**Retinoic acid induced 14 (RAI14) in Chlorocebus sabaeus**

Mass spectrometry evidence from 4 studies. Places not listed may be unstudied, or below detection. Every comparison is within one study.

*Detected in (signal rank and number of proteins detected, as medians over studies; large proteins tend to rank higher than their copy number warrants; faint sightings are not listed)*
- Vero E6 cells  #1600 of 5100 (2 studies)
- COS-7 cells  #2100 of 7900 (1 study)
- Vero E6 cells (Chlorocebus sabaeus with Severe acute respiratory syndrome coronavirus 2)  #1900 of 4400 (3 studies, 1300 to 2400)